== LOXL3, Lysyl oxidase homolog, Gallus gallus [A0A1D5NZU6] ==

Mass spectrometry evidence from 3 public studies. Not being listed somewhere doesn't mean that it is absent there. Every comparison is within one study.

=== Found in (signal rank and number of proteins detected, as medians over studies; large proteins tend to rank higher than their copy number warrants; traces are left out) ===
* embryonic fibroblasts  no. 1500 of 2300 (1 study)

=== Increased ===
* day 15 vs day 1 of chondrogenic culture [chondrogenic micromass cultures from chicken embryonic limb bud chondroprogenitor cells]: 3-fold (n=3)
* day 6 vs day 1 of chondrogenic culture [chondrogenic micromass cultures from chicken embryonic limb bud chondroprogenitor cells]: 2.2-fold (n=3)

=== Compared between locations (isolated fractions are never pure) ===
* migrasomes (collagen) vs cell body [Gallus gallus embryo cells]: 2.9-fold higher (n=3)
* migrasomes (trypsin) vs cell body [Gallus gallus embryo cells]: 2.7-fold higher (n=2)